**Collagen type XVIII alpha 1 chain (Col18a1), Rattus norvegicus**

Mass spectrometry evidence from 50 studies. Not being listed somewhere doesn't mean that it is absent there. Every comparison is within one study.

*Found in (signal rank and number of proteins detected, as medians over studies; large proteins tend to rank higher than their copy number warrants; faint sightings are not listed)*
• Sertoli cells: rank 250 of 4400 (1 study)
• glomerulus: rank 360 of 6200 (1 study)
• biotube graft: rank 190 of 1600 (1 study)
• primitive heart tube: rank 400 of 7100 (1 study)
• skin: rank 170 of 780 (1 study)
• trigeminal ganglion: rank 480 of 4800 (1 study)
• heart primordium: rank 620 of 7200 (1 study)
• kidney: rank 570 of 6200 (4 studies, 480 to 860)
• cardiomyocyte-neuron co-culture: rank 470 of 2500 (1 study)
• intestinal fluid: rank 280 of 480 (1 study)
• atrial cardiomyocytes: rank 850 of 4400 (1 study)
• right atrium: rank 1100 of 5700 (1 study)
• cerebrospinal fluid: rank 310 of 480 (1 study)
• prostate: rank 930 of 3900 (1 study)
• left atrium: rank 1200 of 5600 (1 study)
• cardiomyocytes: rank 990 of 4000 (3 studies, 980 to 1500)
• ovary: rank 800 of 2400 (1 study)
• testis: rank 1100 of 4400 (2 studies, 1100 to 1200)
• heart: rank 1200 of 4400 (7 studies, 1100 to 2100)
• skeletal muscle: rank 1100 of 3400 (1 study)
• cochlea: rank 850 of 2000 (1 study)
• colon: rank 800 of 1800 (1 study)
• bone marrow mesenchymal stromal cells: rank 1700 of 7300 (1 study)
• right ventricle: rank 1500 of 5300 (1 study)
• left ventricle: rank 1600 of 5400 (1 study)
• neurointermediate lobe of pituitary: rank 1900 of 7400 (2 studies, 1400 to 2300)
• submandibular gland: rank 1700 of 4700 (1 study)
• liver: rank 1700 of 3900 (6 studies, 1600 to 2000)
• lung: rank 2300 of 7600 (2 studies, 1700 to 3000)
• spinal cord: rank 2300 of 6700 (2 studies, 1800 to 2700)
• heart left ventricle: rank 1900 of 3600 (2 studies, 1500 to 2300)
• kidney tubules: rank 2600 of 5900 (1 study)
• cerebral cortex: rank 2200 of 3900 (1 study)
• medial prefrontal cortex: rank 3000 of 4500 (1 study)
• hippocampus: rank 4400 of 8500 (2 studies, 3900 to 5000)

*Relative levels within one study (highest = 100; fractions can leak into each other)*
• kidney 100, testis 31, skeletal muscle 29, lung 18

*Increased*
• right cerebral cortex of adult rats; MCAO with 7 days reperfusion vs sham: 2.8-fold (n=4)
• right cerebral cortex of adult rats; MCAO with 14 days reperfusion vs sham: 2.3-fold (n=4)
• heart tissue of rats; myocardial infarction vs sham operation, 15 days after operation: quantified only in MI day 15 (n=3)
• heart tissue of rats; 15 days vs day of myocardial infarction, untreated: quantified only in MI day 15 (n=3)
• neonatal rat ventricular myocytes in culture; Tbx18 transduction vs GFP transduction: 1.5-fold (n=5)

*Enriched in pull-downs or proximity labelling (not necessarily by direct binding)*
• streptavidin pull-downs of biotinylated proteins from neonatal rat ventricular cardiomyocytes expressing BioID2; Cypher-BioID2 pull-down vs BioID2 alone: 3.4-fold (n=3)

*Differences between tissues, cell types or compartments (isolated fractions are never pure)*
• Rattus norvegicus; cardiac fibroblasts vs cardiomyocytes: 2.3-fold lower (n=3)
• femoral bone tissue of rats; defect callus with scaffold vs contralateral bone, non-diabetic rats, 21 days: 1.6-fold higher (n=4)
• femoral bone tissue of rats; defect callus with scaffold vs contralateral bone, diabetic rats, 21 days: 1.6-fold higher (n=4)
• Rattus norvegicus; kidney vs liver: 4.2-fold higher (n=3)
• Rattus norvegicus; tubules vs glomeruli, after ex vivo perifusion: 26-fold lower (n=3)
• Rattus norvegicus; lung vs kidney: 5.5-fold lower (n=4)
• Rattus norvegicus; leg muscle vs kidney: 3.2-fold lower (n=4)
• Rattus norvegicus; testis vs kidney: 3.1-fold lower (n=4)
• Rattus norvegicus; testis vs liver: 2.1-fold higher (n=3)